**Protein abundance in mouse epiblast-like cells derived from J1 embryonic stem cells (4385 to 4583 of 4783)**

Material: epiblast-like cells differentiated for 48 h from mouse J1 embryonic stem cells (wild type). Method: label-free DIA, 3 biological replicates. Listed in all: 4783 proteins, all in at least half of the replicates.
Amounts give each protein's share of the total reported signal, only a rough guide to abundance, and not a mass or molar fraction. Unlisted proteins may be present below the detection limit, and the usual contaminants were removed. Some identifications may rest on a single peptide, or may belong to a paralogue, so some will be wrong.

Acad11 (Acyl-CoA dehydrogenase family member 11) [Q80XL6]: 6.7 ppm; Ctsa (Lysosomal protective protein) [P16675]: 6.7 ppm; Katnb1 (Katanin p80 WD40 repeat-containing subunit B1) [Q8BG40]: 6.7 ppm; Arfrp1 (ADP-ribosylation factor-related protein 1) [Q8BXL7]: 6.6 ppm; Rad54l (DNA repair and recombination protein RAD54-like) [P70270]: 6.6 ppm; Kmt2d (Histone-lysine N-methyltransferase 2D) [Q6PDK2]: 6.6 ppm; Gusb (Beta-glucuronidase) [P12265]: 6.6 ppm; Yipf5 (Protein YIPF5) [Q9EQQ2]: 6.6 ppm; Zfp646 (Zinc finger protein 646) [Q6NV66]: 6.6 ppm; Npepl1 (Probable aminopeptidase NPEPL1) [Q6NSR8]: 6.6 ppm; Map4k1 (Mitogen-activated protein kinase kinase kinase kinase 1) [P70218]: 6.6 ppm; Wdr44 (WD repeat-containing protein 44) [Q6NVE8]: 6.6 ppm; Stx7 (Syntaxin-7) [O70439]: 6.5 ppm; Mon2 (Protein MON2 homolog) [Q80TL7]: 6.5 ppm; Golga3 (Golgin A3) [A0A0R4J1H6]: 6.5 ppm; Ercc1 (DNA excision repair protein ERCC-1) [P07903]: 6.5 ppm; Msantd3 (Myb/SANT-like DNA-binding domain-containing protein 3) [Q9CR78]: 6.5 ppm; Alkbh8 (tRNA (carboxymethyluridine(34)-5-O)-methyltransferase ALKBH8) [Q80Y20]: 6.5 ppm.
Ino80 (Chromatin-remodeling ATPase INO80) [Q6ZPV2]: 6.5 ppm; Atp2a3 (Sarcoplasmic/endoplasmic reticulum calcium ATPase 3) [Q64518]: 6.4 ppm; Hmgxb4 (High mobility group protein 2-like 1) [Q80Y32]: 6.4 ppm; Nptn (Neuroplastin) [P97300]: 6.4 ppm; Serpinb1a (Leukocyte elastase inhibitor A) [Q9D154]: 6.4 ppm; Ciao3 (Cytosolic iron-sulfur assembly component 3) [Q7TMW6]: 6.4 ppm; Ly75 (Lymphocyte antigen 75) [Q60767]: 6.4 ppm; Coq4 (Ubiquinone biosynthesis protein COQ4 homolog, mitochondrial) [Q8BGB8]: 6.4 ppm; Lrch1 (Leucine-rich repeat and calponin homology domain-containing protein 1) [P62046]: 6.4 ppm; Fhl3 (Four and a half LIM domains protein 3) [Q9R059]: 6.4 ppm; Fkbpl (FK506-binding protein-like) [O35450]: 6.4 ppm; Exog (Nuclease EXOG, mitochondrial) [Q8C163]: 6.4 ppm; Gm6871 (Predicted gene 6871) [L7N248]: 6.4 ppm; Ppfia1 (Ppfia1 protein) [B2RXQ2]: 6.4 ppm; 5730507C01Rik (RIKEN cDNA 5730507C01 gene) [J3QPX0]: 6.3 ppm; Nav1 (Neuron navigator 1) [Q8CH77]: 6.3 ppm; Q3TTL0 (Uncharacterized protein C3orf38 homolog): 6.3 ppm; Oxr1 (Oxidation resistance protein 1) [E9Q0A7]: 6.3 ppm.
Llgl1 (Lethal(2) giant larvae protein homolog 1) [Q80Y17]: 6.3 ppm; Diablo (Diablo IAP-binding mitochondrial protein) [Q9JIQ3]: 6.3 ppm; Mrps18b (Small ribosomal subunit protein mS40) [Q99N84]: 6.2 ppm; Atp6ap1 (V-type proton ATPase subunit S1) [Q9R1Q9]: 6.2 ppm; Esyt1 (Extended synaptotagmin-1) [Q3U7R1]: 6.2 ppm; Tom1l1 (TOM1-like protein 1) [Q923U0]: 6.2 ppm; Ppp2r5e (Serine/threonine-protein phosphatase 2A 56 kDa regulatory subunit epsilon isoform) [Q61151]: 6.2 ppm; Pank4 (4'-phosphopantetheine phosphatase) [Q80YV4]: 6.1 ppm; Trim27 (Zinc finger protein RFP) [Q62158]: 6.1 ppm; Galnt2 (Polypeptide N-acetylgalactosaminyltransferase 2) [Q6PB93]: 6.1 ppm; Znf451 (E3 SUMO-protein ligase ZNF451) [Q8C0P7]: 6.1 ppm; Cdc45 (Cell division control protein 45 homolog) [Q9Z1X9]: 6.1 ppm; Pikfyve (1-phosphatidylinositol 3-phosphate 5-kinase) [Q9Z1T6]: 6.1 ppm; Cep192 (Centrosomal protein 192) [E9Q4Y4]: 6.1 ppm; Kdm3a (Lysine-specific demethylase 3A) [Q6PCM1]: 6.1 ppm; Usp37 (Ubiquitin carboxyl-terminal hydrolase 37) [Q8C0R0]: 6.1 ppm; Aldh1l1 (Cytosolic 10-formyltetrahydrofolate dehydrogenase) [Q8R0Y6]: 6.1 ppm; Atp6ap2 (Renin receptor) [Q9CYN9]: 6.1 ppm.
Bloc1s4 (Biogenesis of lysosome-related organelles complex 1 subunit 4) [Q8VED2]: 6.1 ppm; Fblim1 (Filamin-binding LIM protein 1) [Q71FD7]: 6.1 ppm; Mcph1 (Microcephalin) [Q7TT79]: 6 ppm; Osbpl8 (Oxysterol-binding protein-related protein 8) [B9EJ86]: 6 ppm; Tnrc6b (Trinucleotide repeat-containing gene 6B protein) [Q8BKI2]: 6 ppm; Nfkb1 (Nuclear factor NF-kappa-B p105 subunit) [P25799]: 6 ppm; Echdc2 (Enoyl-CoA hydratase domain-containing protein 2, mitochondrial) [Q3TLP5]: 5.9 ppm; Reep5 (Receptor expression-enhancing protein) [G3X8R0]: 5.9 ppm; Taf1 (Transcription initiation factor TFIID subunit 1) [Q80UV9]: 5.9 ppm; Hemk2 (Methyltransferase HEMK2) [Q6SKR2]: 5.9 ppm; Arvcf (Splicing regulator ARVCF) [P98203]: 5.9 ppm; Stag1 (Cohesin subunit SA-1) [Q9D3E6]: 5.9 ppm; Rab35 (Ras-related protein Rab-35) [Q6PHN9]: 5.9 ppm; Cdkal1 (Threonylcarbamoyladenosine tRNA methylthiotransferase) [Q91WE6]: 5.9 ppm; Fdx1 (Adrenodoxin, mitochondrial) [P46656]: 5.9 ppm; Rptor (Regulatory-associated protein of mTOR) [Q8K4Q0]: 5.8 ppm; Akr1e2 (1,5-anhydro-D-fructose reductase) [Q9DCT1]: 5.8 ppm; Lin28b (Protein lin-28 homolog B) [Q45KJ6]: 5.8 ppm.
Chchd1 (Small ribosomal subunit protein mS37) [Q9CQA6]: 5.8 ppm; Phyh (Phytanoyl-CoA dioxygenase, peroxisomal) [O35386]: 5.8 ppm; Ino80b (INO80 complex subunit B) [Q99PT3]: 5.8 ppm; Itpr3 (Inositol 1,4,5-trisphosphate-gated calcium channel ITPR3) [P70227]: 5.8 ppm; Specc1l (Cytospin-A) [Q2KN98]: 5.8 ppm; Lpin3 (Phosphatidate phosphatase LPIN3) [Q99PI4]: 5.8 ppm; Trappc11 (Trafficking protein particle complex subunit 11) [B2RXC1]: 5.8 ppm; Trim26 (Tripartite motif-containing protein 26) [Q99PN3]: 5.8 ppm; Rab3ip (Rab-3A-interacting protein) [Q68EF0]: 5.8 ppm; Prodh (Proline dehydrogenase 1, mitochondrial) [Q9WU79]: 5.7 ppm; Tars3 (Threonine--tRNA ligase 2, cytoplasmic) [Q8BLY2]: 5.7 ppm; Fcgbpl1 (Mucin-2) [E9PVG8]: 5.7 ppm; Usp30 (Ubiquitin carboxyl-terminal hydrolase 30) [Q3UN04]: 5.7 ppm; Spin1 (Spindlin-1) [Q61142]: 5.7 ppm; Cep120 (Centrosomal protein of 120 kDa) [Q7TSG1]: 5.6 ppm; Mrpl51 (Large ribosomal subunit protein mL51) [Q9CPY1]: 5.6 ppm; Atg12 (Ubiquitin-like protein ATG12) [Q9CQY1]: 5.6 ppm; Stx8 (Syntaxin-8) [O88983]: 5.6 ppm.
Pus3 (tRNA pseudouridine(38/39) synthase) [Q9JI38]: 5.6 ppm; Itgav (Integrin alpha-V) [P43406]: 5.6 ppm; Nedd4l (E3 ubiquitin-protein ligase NEDD4-like) [Q8CFI0]: 5.6 ppm; Znf511 (Zinc finger protein 511) [Q6P0X2]: 5.6 ppm; Arfip2 (Arfaptin-2) [Q8K221]: 5.6 ppm; Mios (GATOR2 complex protein MIOS) [Q8VE19]: 5.6 ppm; Galk2 (N-acetylgalactosamine kinase) [Q68FH4]: 5.6 ppm; Homer3 (Homer protein homolog 3) [Q99JP6]: 5.5 ppm; Cep131 (Centrosomal protein of 131 kDa) [Q62036]: 5.5 ppm; Gadd45gip1 (Large ribosomal subunit protein mL64) [Q9CR59]: 5.5 ppm; Cstf2t (Cleavage stimulation factor subunit 2 tau variant) [Q8C7E9]: 5.5 ppm; Tyw1 (S-adenosyl-L-methionine-dependent tRNA 4-demethylwyosine synthase TYW1) [Q8BJM7]: 5.5 ppm; Amotl2 (Angiomotin-like protein 2) [Q8K371]: 5.5 ppm; Srxn1 (Sulfiredoxin-1) [Q9D975]: 5.5 ppm; Crtap (Cartilage-associated protein) [Q9CYD3]: 5.4 ppm; Mrm1 (rRNA methyltransferase 1, mitochondrial) [Q99J25]: 5.4 ppm; Parvb (Beta-parvin) [Q9ES46]: 5.4 ppm; Ankrd13a (Ankyrin repeat domain-containing protein 13A) [Q80UP5]: 5.4 ppm.
Q922M7 (Ashwin): 5.4 ppm; Senp1 (Sentrin-specific protease 1) [P59110]: 5.4 ppm; Tdrp (Testis development-related protein) [Q8C5P7]: 5.3 ppm; Arid5b (AT-rich interactive domain-containing protein 5B) [Q8BM75]: 5.3 ppm; Comt (Catechol O-methyltransferase) [O88587]: 5.3 ppm; Fhip1b (FHF complex subunit HOOK-interacting protein 1B) [Q3U2I3]: 5.3 ppm; Cenpu (Centromere protein U) [Q8C4M7]: 5.3 ppm; Tmbim6 (Bax inhibitor 1) [Q9D2C7]: 5.3 ppm; Praf2 (PRA1 family protein 2) [Q9JIG8]: 5.3 ppm; Erlec1 (Endoplasmic reticulum lectin 1) [Q8VEH8]: 5.3 ppm; Taf5l (TAF5-like RNA polymerase II p300/CBP-associated factor-associated factor 65 kDa subunit 5L) [Q91WQ5]: 5.3 ppm; Galnt1 (Polypeptide N-acetylgalactosaminyltransferase 1) [O08912]: 5.3 ppm; Sun2 (SUN domain-containing protein 2) [Q8BJS4]: 5.2 ppm; Gprc5a (Retinoic acid-induced protein 3) [Q8BHL4]: 5.2 ppm; Anxa1 (Annexin A1) [P10107]: 5.2 ppm; Pdp2 ([Pyruvate dehydrogenase [acetyl-transferring]]-phosphatase 2, mitochondrial) [Q504M2]: 5.2 ppm; Taf4b (Transcription initiation factor TFIID subunit 4B) [G5E8Z2]: 5.2 ppm; Slc6a6 (Sodium- and chloride-dependent taurine transporter) [O35316]: 5.1 ppm.
Rock1 (Rho-associated protein kinase 1) [P70335]: 5.1 ppm; Hltf (Helicase-like transcription factor) [Q6PCN7]: 5.1 ppm; Tacc1 (Transforming acidic coiled-coil-containing protein 1) [Q6Y685]: 5.1 ppm; Psma8 (Proteasome subunit alpha type-8) [Q9CWH6]: 5.1 ppm; Vps26c (Vacuolar protein sorting-associated protein 26C) [O35075]: 5.1 ppm; Vkorc1l1 (Vitamin K epoxide reductase complex subunit 1-like protein 1) [Q6TEK5]: 5.1 ppm; Rnf169 (E3 ubiquitin-protein ligase RNF169) [E9Q7F2]: 5 ppm; Abhd10 (Palmitoyl-protein thioesterase ABHD10, mitochondrial) [Q6PE15]: 5 ppm; Lamb2 (Laminin subunit beta-2) [Q61292]: 5 ppm; Mroh1 (Maestro heat-like repeat-containing protein family member 1) [E0CZ22]: 5 ppm; Naa38 (N-alpha-acetyltransferase 38, NatC auxiliary subunit) [Q9D2U5]: 5 ppm; Fnbp1 (Formin-binding protein 1) [Q80TY0]: 5 ppm; Rchy1 (RING finger and CHY zinc finger domain-containing protein 1) [Q9CR50]: 5 ppm; Znf263 (Zinc finger protein 263) [Q8CF60]: 5 ppm; Glb1 (Beta-galactosidase) [P23780]: 5 ppm; Vps53 (Vacuolar protein sorting-associated protein 53 homolog) [Q8CCB4]: 5 ppm; Znf568 (Zinc finger protein 568) [E9PYI1]: 4.9 ppm; Cmas (N-acylneuraminate cytidylyltransferase) [Q99KK2]: 4.9 ppm.
Castor2/Castor1 (Cytosolic arginine sensor for mTORC1 subunit 2) [Q8CAB8]: 4.9 ppm; Prmt6 (Protein arginine N-methyltransferase 6) [Q6NZB1]: 4.9 ppm; Cnot7 (CCR4-NOT transcription complex subunit 7) [Q60809]: 4.9 ppm; Fuom (Fucose mutarotase) [Q8R2K1]: 4.9 ppm; Rnpc3 (RNA-binding region-containing protein 3) [Q3UZ01]: 4.9 ppm; Cyp20a1 (Cytochrome P450 20A1) [Q8BKE6]: 4.9 ppm; Epc1 (Enhancer of polycomb homolog 1) [Q8C9X6]: 4.9 ppm; Slain2 (SLAIN motif-containing protein 2) [Q8CI08]: 4.9 ppm; C2cd5 (C2 domain-containing protein 5) [Q7TPS5]: 4.8 ppm; Snx17 (Sorting nexin-17) [Q8BVL3]: 4.8 ppm; Etfdh (Electron transfer flavoprotein-ubiquinone oxidoreductase, mitochondrial) [Q921G7]: 4.8 ppm; Usp24 (Ubiquitin carboxyl-terminal hydrolase 24) [B1AY13]: 4.8 ppm; Agrn (Agrin) [A2ASQ1]: 4.8 ppm; Tbc1d10b (TBC1 domain family member 10B) [Q8BHL3]: 4.8 ppm; Znf518b (Zinc finger protein 518B) [B2RRE4]: 4.8 ppm; Lims1 (LIM and senescent cell antigen-like-containing domain protein) [A0A0R4J005]: 4.8 ppm; Asap2 (Arf-GAP with SH3 domain, ANK repeat and PH domain-containing protein 2) [Q7SIG6]: 4.8 ppm; Anapc10 (Anaphase-promoting complex subunit 10) [Q8K2H6]: 4.8 ppm.
Mff (Mitochondrial fission factor) [Q6PCP5]: 4.8 ppm; Pramel30 (PRAME like 30) [L7MU96]: 4.8 ppm; Cep78 (Centrosomal protein of 78 kDa) [Q6IRU7]: 4.8 ppm; Arid3a (AT-rich interactive domain-containing protein 3A) [Q62431]: 4.7 ppm; Atg13 (Autophagy-related protein 13) [Q91YI1]: 4.7 ppm; Mis12 (Protein MIS12 homolog) [Q9CY25]: 4.7 ppm; Ascc1 (Activating signal cointegrator 1 complex subunit 1) [Q9D8Z1]: 4.7 ppm; Rdh13 (Retinol dehydrogenase 13) [Q8CEE7]: 4.7 ppm; Mterf3 (Transcription termination factor 3, mitochondrial) [Q8R3J4]: 4.7 ppm; Kansl2 (KAT8 regulatory NSL complex subunit 2) [Q8BQR4]: 4.7 ppm; Casp2 (Caspase-2) [P29594]: 4.7 ppm; Knl1 (Outer kinetochore KNL1 complex subunit KNL1) [Q66JQ7]: 4.7 ppm; Prph (Peripherin) [P15331]: 4.7 ppm; Flcn (Folliculin) [Q8QZS3]: 4.7 ppm; Wdr45b (WD repeat domain phosphoinositide-interacting protein 3) [Q9CR39]: 4.6 ppm; Leng8 (Leukocyte receptor cluster (LRC) member 8) [D3YWS8]: 4.6 ppm; Nudt10/Nudt11/Nudt4 (Diphosphoinositol polyphosphate phosphohydrolase 3-alpha) [P0C027]: 4.6 ppm; Plekhg5 (Pleckstrin homology domain-containing family G member 5) [Q66T02]: 4.6 ppm.
Tle5 (TLE family member 5) [P63002]: 4.6 ppm; Fez2 (Fasciculation and elongation protein zeta-2) [Q6TYB5]: 4.6 ppm; Mideas (Mitotic deacetylase associated SANT domain protein) [E9Q2I4]: 4.6 ppm; Ralbp1 (RalA-binding protein 1) [Q62172]: 4.6 ppm; Epb41l1 (Band 4.1-like protein 1) [Q9Z2H5]: 4.5 ppm; Myo6 (Unconventional myosin-VI) [Q64331]: 4.5 ppm; Enox1 (Ecto-NOX disulfide-thiol exchanger 1) [Q8BHR2]: 4.5 ppm; Dzip3 (E3 ubiquitin-protein ligase DZIP3) [Q7TPV2]: 4.5 ppm; Tead1 (Transcriptional enhancer factor TEF-1) [P30051]: 4.5 ppm; Ddah1 (N(G),N(G)-dimethylarginine dimethylaminohydrolase 1) [Q9CWS0]: 4.5 ppm; Ndrg3 (Protein NDRG3) [Q9QYF9]: 4.5 ppm; Myo18a (Unconventional myosin-XVIIIa) [Q9JMH9]: 4.5 ppm; Oas1a (2'-5'-oligoadenylate synthase 1A) [P11928]: 4.4 ppm; Pex1 (Peroxisomal ATPase PEX1) [Q5BL07]: 4.4 ppm; Vangl2 (Vang-like protein 2) [Q91ZD4]: 4.4 ppm; Camk1 (Calcium/calmodulin-dependent protein kinase type 1) [Q91YS8]: 4.4 ppm; Tfcp2l1 (Transcription factor CP2-like protein 1) [Q3UNW5]: 4.4 ppm; Cebpzos (Protein CEBPZOS) [Q8BTE5]: 4.4 ppm.
Ephx1 (Epoxide hydrolase 1) [Q9D379]: 4.3 ppm.